# Homo sapiens CYP2E1, Cytochrome P450 2E1

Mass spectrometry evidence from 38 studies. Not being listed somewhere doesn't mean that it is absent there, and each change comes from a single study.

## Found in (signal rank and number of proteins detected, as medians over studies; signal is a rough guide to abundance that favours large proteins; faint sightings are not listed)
• liver spheroids [rank 84 of 3700 (2 studies, 53 to 120)]
• liver [rank 230 of 4700 (21 studies, middle half 160 to 350)]
• hepatocytes [rank 220 of 3500 (7 studies, 58 to 400)]
• hepatocyte spheroids [rank 220 of 3200 (3 studies, 220 to 470)]
• primary hepatocytes [rank 390 of 4900 (3 studies, 81 to 560)]
• metastatic pancreatic ductal adenocarcinoma tumor [rank 800 of 7000 (1 study)]
• HepaRG cells [rank 890 of 2300 (2 studies, 690 to 1100)]
• VL-17A cells [rank 2200 of 6100 (1 study)]
• liver metastasis [rank 2600 of 7000 (1 study)]
• bile duct [rank 2300 of 4600 (1 study)]

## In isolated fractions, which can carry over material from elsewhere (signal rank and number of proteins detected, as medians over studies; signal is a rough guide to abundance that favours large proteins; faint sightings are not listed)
• liver, microsomes [rank 57 of 3800 (1 study)]
• liver, low-speed pellet [rank 250 of 3600 (1 study)]
• liver, RIPA-soluble fraction [rank 320 of 2200 (1 study)]

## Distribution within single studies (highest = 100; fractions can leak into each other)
• hepatocytes 100, Kupffer cells 3, hepatic stellate cells 1

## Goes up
• fresh-frozen tumour tissue from patients with liver or bile duct cancers | hepatocellular carcinoma vs intrahepatic cholangiocarcinoma on normal liver | 15x (n=6)
• human VL-17A cells (HepG2 derivative overexpressing alcohol dehydrogenase and CYP2E1) | 100 mM ethanol for 48 h vs untreated | 4x (n=5)

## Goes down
• liver tissue from patients with hepatocellular carcinoma | hepatocellular carcinoma tumor vs adjacent non-tumor tissue | 7x (n=124)
• liver tissue of hepatocellular carcinoma patients | hepatocellular carcinoma tumor vs matched adjacent non-tumor tissue | 11x (n=8)
• formalin-fixed paraffin-embedded liver tissue from patients with hepatocellular carcinoma | lymphocyte-rich hepatocellular carcinoma vs adjacent normal tissue | 2.7x (n=13)
• immune cell-depleted cell pellets (tumor, hepatocyte and stromal cells) from liver tissue of patients with hepatocellular carcinoma | hepatocellular carcinoma tumor vs adjacent non-tumorous liver | 2x (n=29)
• RIPA-soluble protein fraction of human liver tissue | severe alcohol-related hepatitis vs healthy liver | 6x (n=11)
• RIPA-soluble protein fraction of human liver tissue | alcohol-related cirrhosis vs healthy liver | 6.2x (n=11)

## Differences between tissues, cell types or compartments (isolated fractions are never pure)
• Homo sapiens | hepatic stellate cells vs hepatocytes | 3400x lower (n=3)